== Exosome proteome of parental human MDA-MB-231 breast cancer cells [1-266 of 533] ==

Exosomes were purified from the conditioned medium of the parental MDA-MB-231 line, a widely used triple-negative human breast cancer cell line. Sublines selected from it home preferentially to brain, lung or bone, and the parental exosomes are the reference against which those organotropic variants are compared. Exosomes are small extracellular vesicles that carry proteins from their cell of origin and can condition distant tissues before metastatic cells arrive.

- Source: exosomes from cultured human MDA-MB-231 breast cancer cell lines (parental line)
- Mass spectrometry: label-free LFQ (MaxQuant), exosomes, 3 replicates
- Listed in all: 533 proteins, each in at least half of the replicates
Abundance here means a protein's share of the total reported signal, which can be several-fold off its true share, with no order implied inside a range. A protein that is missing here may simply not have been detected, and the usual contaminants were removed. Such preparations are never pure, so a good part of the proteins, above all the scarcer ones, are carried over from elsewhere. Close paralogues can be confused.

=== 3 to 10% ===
Symbol	Accession	Description
ACTB	P60709	Actin, cytoplasmic 1
AHCY	P23526	Adenosylhomocysteinase
TLN1	Q9Y490	Talin-1
TUBA1B	P68363	Tubulin alpha-1B chain

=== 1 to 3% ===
Gene name	Protein id	Protein name
CLTC	Q00610	Clathrin heavy chain 1
COL6A1	P12109	Collagen alpha-1(VI) chain
EEF1A1/EEF1A1P5	P68104	Elongation factor 1-alpha 1
ENO1	P06733	Alpha-enolase
FLNA	P21333	Filamin-A
FN1	P02751	Fibronectin
GAPDH	P04406	Glyceraldehyde-3-phosphate dehydrogenase
H2AC20/H2AC18	Q16777	Histone H2A type 2-C
HSP90AA1	P07900	Heat shock protein HSP 90-alpha
HSPA1A	V9GZ37	Heat shock 70 kDa protein 1A/1B
HSPA8	P11142	Heat shock cognate 71 kDa protein
MYH9	P35579	Myosin-9
PKM	P14618	Pyruvate kinase PKM
TUBB4B	P68371	Tubulin beta-4B chain
WDR1	O75083	WD repeat-containing protein 1

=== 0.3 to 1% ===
Symbol	Protein id	Description
ACLY	P53396	ATP-citrate synthase
ACO1	P21399	Cytoplasmic aconitate hydratase
ACTC1/ACTA1	P68032	Actin, alpha cardiac muscle 1
ALDH1L1	O75891	Cytosolic 10-formyltetrahydrofolate dehydrogenase
ALDH9A1	P49189	4-trimethylaminobutyraldehyde dehydrogenase
ASS1	P00966	Argininosuccinate synthase
ATIC	P31939	Bifunctional purine biosynthesis protein ATIC
CAP1	Q01518	Adenylyl cyclase-associated protein 1
CFL1	P23528	Cofilin-1
CLEC11A	Q9Y240	C-type lectin domain family 11 member A
CLIC1	O00299	Chloride intracellular channel protein 1
CORO1A	P31146	Coronin-1A
DMBT1	Q9UGM3	Scavenger receptor cysteine-rich domain-containing protein DMBT1
DYNC1H1	Q14204	Cytoplasmic dynein 1 heavy chain 1
EDIL3	O43854	EGF-like repeat and discoidin I-like domain-containing protein 3
EEF2	P13639	Elongation factor 2
EHD1	Q9H4M9	EH domain-containing protein 1
FERMT3	Q86UX7	Fermitin family homolog 3
GDI2	P50395	Rab GDP dissociation inhibitor beta
H2BC14/H2BC15/H2BC9/…	Q99879	Histone H2B type 1-M
H3C15	Q71DI3	Histone H3.2
HSP90AB1	P08238	Heat shock protein HSP 90-beta
ILK	Q13418	Scaffold protein ILK
ITGB1	P05556	Integrin beta-1
LDHA	P00338	L-lactate dehydrogenase A chain
LDHB	P07195	L-lactate dehydrogenase B chain
LGALS3BP	Q08380	Galectin-3-binding protein
LRP1	Q07954	Prolow-density lipoprotein receptor-related protein 1
MAPRE2	Q15555	Microtubule-associated protein RP/EB family member 2
MRC2	Q9UBG0	C-type mannose receptor 2
MSN	P26038	Moesin
OGN	P20774	Mimecan
PDCD6IP	Q8WUM4	Programmed cell death 6-interacting protein
PGAM1	P18669	Phosphoglycerate mutase 1
PGD	P52209	6-phosphogluconate dehydrogenase, decarboxylating
PGK1	P00558	Phosphoglycerate kinase 1
PGM1	P36871	Phosphoglucomutase-1
PPIA	P62937	Peptidyl-prolyl cis-trans isomerase A
PYGB	P11216	Glycogen phosphorylase, brain form
PYGL	P06737	Glycogen phosphorylase, liver form
RAN	P62826	GTP-binding nuclear protein Ran
RAP1B/RAP1BL	P61224	Ras-related protein Rap-1b
RPS27A/UBA52	P62979	Ubiquitin-ribosomal protein eS31 fusion protein
SDCBP	O00560	Syntenin-1
STAM	Q92783	Signal transducing adapter molecule 1
TAGLN2	P37802	Transgelin-2
TPI1	P60174	Triosephosphate isomerase
TUBA4A	P68366	Tubulin alpha-4A chain
TUBB	P07437	Tubulin beta chain
UBA1	P22314	Ubiquitin-like modifier-activating enzyme 1
YWHAE	P62258	14-3-3 protein epsilon
YWHAZ	P63104	14-3-3 protein zeta/delta

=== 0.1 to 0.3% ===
Symbol	Accession	Protein name
ADK	P55263	Adenosine kinase
AGL	P35573	Glycogen debranching enzyme
AKR1A1	P14550	Aldo-keto reductase family 1 member A1
AKR1B1	P15121	Aldo-keto reductase family 1 member B1
ALDOA	P04075	Fructose-bisphosphate aldolase A
ANXA2/ANXA2P2	P07355	Annexin A2
AP2B1	P63010	AP-2 complex subunit beta
ARF1	P84077	ADP-ribosylation factor 1
ATP1A1	P05023	Sodium/potassium-transporting ATPase subunit alpha-1
B4GAT1	O43505	Beta-1,4-glucuronyltransferase 1
BPGM	P07738	Bisphosphoglycerate mutase
BSG	P35613	Basigin
CALR	P27797	Calreticulin
CAT	P04040	Catalase
CCN1	O00622	CCN family member 1
CCN2	P29279	CCN family member 2
CCT2	P78371	T-complex protein 1 subunit beta
CCT5	P48643	T-complex protein 1 subunit epsilon
CCT6A	P40227	T-complex protein 1 subunit zeta
CCT8	P50990	T-complex protein 1 subunit theta
CD44	P16070	CD44 antigen
CD81	P60033	CD81 antigen
CDC42	P60953	Cell division control protein 42 homolog
CFD	P00746	Complement factor D
CKM	P06732	Creatine kinase M-type
CNTN1	Q12860	Contactin-1
COLEC10	Q9Y6Z7	Collectin-10
CORO1C	Q9ULV4	Coronin-1C
DPYSL2	Q16555	Dihydropyrimidinase-related protein 2
EEF1G	P26641	Elongation factor 1-gamma
EHD3	Q9NZN3	EH domain-containing protein 3
EIF4A1	P60842	Eukaryotic initiation factor 4A-I
EML2	O95834	Echinoderm microtubule-associated protein-like 2
ENO3	P13929	Beta-enolase
EPRS1	P07814	Bifunctional glutamate/proline--tRNA ligase
EXT1	Q16394	Exostosin-1
EXT2	Q93063	Exostosin-2
EZR	P15311	Ezrin
F10	P00742	Coagulation factor X
F13A1	P00488	Coagulation factor XIII A chain
F9	P00740	Coagulation factor IX
FASN	P49327	Fatty acid synthase
FAT1	Q14517	Protocadherin Fat 1
FMOD	Q06828	Fibromodulin
GALK1	P51570	Galactokinase
GDI1	P31150	Rab GDP dissociation inhibitor alpha
GFPT1	Q06210	Glutamine--fructose-6-phosphate aminotransferase [isomerizing] 1
GNAI2	P04899	Guanine nucleotide-binding protein G(i) subunit alpha-2
GNB1	P62873	Guanine nucleotide-binding protein G(I)/G(S)/G(T) subunit beta-1
GPX3	P22352	Glutathione peroxidase 3
GSTA3	Q16772	Glutathione S-transferase A3
GSTP1	P09211	Glutathione S-transferase P
H1-2/H1-3	P16403	Histone H1.2
HLA-A	P04439	HLA class I histocompatibility antigen, A alpha chain
HPD	P32754	4-hydroxyphenylpyruvate dioxygenase
HSP90B1	P14625	Endoplasmin
HSPA13	P48723	Heat shock 70 kDa protein 13
HSPA5	P11021	Endoplasmic reticulum chaperone BiP
HSPA6/HSPA7	P17066	Heat shock 70 kDa protein 6
HSPG2	P98160	Basement membrane-specific heparan sulfate proteoglycan core protein
IGFALS	P35858	Insulin-like growth factor-binding protein complex acid labile subunit
IQGAP1	P46940	Ras GTPase-activating-like protein IQGAP1
ITGA3	P26006	Integrin alpha-3
LIMS1	P48059	LIM and senescent cell antigen-like-containing domain protein 1
MASP1	P48740	Mannan-binding lectin serine protease 1
MAT1A	Q00266	S-adenosylmethionine synthase isoform type-1
MFGE8	Q08431	Lactadherin
MST1	P26927	Hepatocyte growth factor-like protein
MTHFD1	P11586	C-1-tetrahydrofolate synthase, cytoplasmic
MYL6	P60660	Myosin light polypeptide 6
NT5E	P21589	5'-nucleotidase
PARVB	Q9HBI1	Beta-parvin
PDE5A	O76074	cGMP-specific 3',5'-cyclic phosphodiesterase
PDIA3	P30101	Protein disulfide-isomerase A3
PEBP1	P30086	Phosphatidylethanolamine-binding protein 1
PFKL	P17858	ATP-dependent 6-phosphofructokinase, liver type
PFKP	Q01813	ATP-dependent 6-phosphofructokinase, platelet type
PHGDH	O43175	D-3-phosphoglycerate dehydrogenase
PLEK	P08567	Pleckstrin
PPP2R1A	P30153	Serine/threonine-protein phosphatase 2A 65 kDa regulatory subunit A alpha isoform
PRSS23	O95084	Serine protease 23
PSMC4	P43686	26S proteasome regulatory subunit 6B
RAB11B	Q15907	Ras-related protein Rab-11B
RAB1B	Q9H0U4	Ras-related protein Rab-1B
RAC2	P15153	Ras-related C3 botulinum toxin substrate 2
RHOA	P61586	Transforming protein RhoA
RRM1	P23921	Ribonucleoside-diphosphate reductase large subunit
RSU1	Q15404	Ras suppressor protein 1
SERPINE1	P05121	Plasminogen activator inhibitor 1
SLC1A5	Q15758	Neutral amino acid transporter B(0)
SLC3A2	P08195	Amino acid transporter heavy chain SLC3A2
TCP1	P17987	T-complex protein 1 subunit alpha
TGFBI	Q15582	Transforming growth factor-beta-induced protein ig-h3
THBS1	P07996	Thrombospondin-1
THBS3	P49746	Thrombospondin-3
THBS4	P35443	Thrombospondin-4
UGDH	O60701	UDP-glucose 6-dehydrogenase
UGP2	Q16851	UTP--glucose-1-phosphate uridylyltransferase
VASP	P50552	Vasodilator-stimulated phosphoprotein
YWHAB	P31946	14-3-3 protein beta/alpha
YWHAQ	P27348	14-3-3 protein theta

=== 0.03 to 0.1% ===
Gene	Accession	Protein name
ACTR2	P61160	Actin-related protein 2
ACTR3	P61158	Actin-related protein 3
ADAM10	O14672	Disintegrin and metalloproteinase domain-containing protein 10
ADH5	P11766	Alcohol dehydrogenase class-3
ADSL	P30566	Adenylosuccinate lyase
ALDH1A1	P00352	Aldehyde dehydrogenase 1A1
ALDOB	P05062	Fructose-bisphosphate aldolase B
ARHGDIA	P52565	Rho GDP-dissociation inhibitor 1
BANF1	O75531	Barrier-to-autointegration factor
BGN	P21810	Biglycan
CAND1	Q86VP6	Cullin-associated NEDD8-dissociated protein 1
CAPN2	P17655	Calpain-2 catalytic subunit
CBR1	P16152	Carbonyl reductase [NADPH] 1
CCT3	P49368	T-complex protein 1 subunit gamma
CCT4	P50991	T-complex protein 1 subunit delta
CCT7	Q99832	T-complex protein 1 subunit eta
CD9	P21926	CD9 antigen
CDH11	P55287	Cadherin-11
CLIC4	Q9Y696	Chloride intracellular channel protein 4
CNDP2	Q96KP4	Cytosolic non-specific dipeptidase
COL6A2	P12110	Collagen alpha-2(VI) chain
COL6A3	P12111	Collagen alpha-3(VI) chain
COMP	P49747	Cartilage oligomeric matrix protein
CORO1B	Q9BR76	Coronin-1B
COTL1	Q14019	Coactosin-like protein
DARS1	P14868	Aspartate--tRNA ligase, cytoplasmic
DNM1L	O00429	Dynamin-1-like protein
DPP3	Q9NY33	Dipeptidyl peptidase 3
DYNLL1	P63167	Dynein light chain 1, cytoplasmic
FLOT1	O75955	Flotillin-1
FLOT2	Q14254	Flotillin-2
G6PD	P11413	Glucose-6-phosphate 1-dehydrogenase
GLOD4	Q9HC38	Glyoxalase domain-containing protein 4
GNB2	P62879	Guanine nucleotide-binding protein G(I)/G(S)/G(T) subunit beta-2
GSTM5	P46439	Glutathione S-transferase Mu 5
H4C1	P62805	Histone H4
HMGCS1	Q01581	Hydroxymethylglutaryl-CoA synthase, cytoplasmic
IST1	P53990	IST1 homolog
KPNB1	Q14974	Importin subunit beta-1
LAMB1	P07942	Laminin subunit beta-1
LCAT	P04180	Phosphatidylcholine-sterol acyltransferase
MACF1	Q9UPN3	Microtubule-actin cross-linking factor 1, isoforms 1/2/3/4/5
MAP2K1	Q02750	Dual specificity mitogen-activated protein kinase kinase 1
MAPK1	P28482	Mitogen-activated protein kinase 1
MASP2	O00187	Mannan-binding lectin serine protease 2
MAT2A	P31153	S-adenosylmethionine synthase isoform type-2
MGAT1	P26572	Alpha-1,3-mannosyl-glycoprotein 2-beta-N-acetylglucosaminyltransferase
NAP1L1	P55209	Nucleosome assembly protein 1-like 1
NBEAL2	Q6ZNJ1	Neurobeachin-like protein 2
NID1	P14543	Nidogen-1
NPEPPS	P55786	Puromycin-sensitive aminopeptidase
NRP1	O14786	Neuropilin-1
NRP2	O60462	Neuropilin-2
NUTF2	P61970	Nuclear transport factor 2
OLFML3	Q9NRN5	Olfactomedin-like protein 3
PABPC1	P11940	Polyadenylate-binding protein 1
PCOLCE	Q15113	Procollagen C-endopeptidase enhancer 1
PEPD	P12955	Xaa-Pro dipeptidase
PLAU	E7ET40	Urokinase-type plasminogen activator
PLAUR	Q03405	Urokinase plasminogen activator surface receptor
PPP1CB	P62140	Serine/threonine-protein phosphatase PP1-beta catalytic subunit
PPP2CA/PPP2CB	P67775	Serine/threonine-protein phosphatase 2A catalytic subunit alpha isoform
PRKAR1A	P10644	cAMP-dependent protein kinase type I-alpha regulatory subunit
PSMC1	P62191	26S proteasome regulatory subunit 4
PSMC2	P35998	26S proteasome regulatory subunit 7
PSMC3	P17980	26S proteasome regulatory subunit 6A
PSMC6	P62333	26S proteasome regulatory subunit 10B
PSMD1	Q99460	26S proteasome non-ATPase regulatory subunit 1
PSMD11	O00231	26S proteasome non-ATPase regulatory subunit 11
PSMD13	Q9UNM6	26S proteasome non-ATPase regulatory subunit 13
PSMD2	Q13200	26S proteasome non-ATPase regulatory subunit 2
PTGES3	Q15185	Prostaglandin E synthase 3
QDPR	P09417	Dihydropteridine reductase
RAB7A	P51149	Ras-related protein Rab-7a
RACK1	P63244	Small ribosomal subunit protein RACK1
RPL4	P36578	Large ribosomal subunit protein uL4
RPS8	P62241	Small ribosomal subunit protein eS8
RPSA	P08865	Small ribosomal subunit protein uS2
SEPTIN2	Q15019	Septin-2
SEPTIN7	Q16181	Septin-7
SERPINH1	P50454	Serpin H1
SHMT1	P34896	Serine hydroxymethyltransferase, cytosolic
SMPD1	P17405	Sphingomyelin phosphodiesterase
SULT1E1	P49888	Sulfotransferase 1E1
TFRC	P02786	Transferrin receptor protein 1
TIMP3	P35625	Metalloproteinase inhibitor 3
TNC	P24821	Tenascin
TPT1	P13693	Translationally-controlled tumor protein
USO1	O60763	General vesicular transport factor p115
VCL	P18206	Vinculin
VPS35	Q96QK1	Vacuolar protein sorting-associated protein 35
XPNPEP1	Q9NQW7	Xaa-Pro aminopeptidase 1
YWHAG	P61981	14-3-3 protein gamma
YWHAH	Q04917	14-3-3 protein eta

Cytoskeletal proteins (actin, tubulins, filamin A, myosin-9), chaperones and glycolytic enzymes lead the list, as is typical of small extracellular vesicles. Integrin adhesion components such as talin-1, ILK and fibronectin, along with the vesicle-associated proteins syntenin-1, clathrin heavy chain and galectin-3-binding protein, are also prominent. Vesicle pellets from conditioned medium can co-isolate extracellular matrix and protein aggregates, so not every row need be strictly intravesicular.